# APC10 (Anaphase-promoting complex subunit 10), Drosophila melanogaster

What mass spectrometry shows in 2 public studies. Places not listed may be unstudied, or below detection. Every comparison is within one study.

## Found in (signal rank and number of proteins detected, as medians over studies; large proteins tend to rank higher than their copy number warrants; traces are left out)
prepupa	#2200 of 6900 (1 study)
larva	#2600 of 5000 (1 study)
testis	#3600 of 5700 (1 study)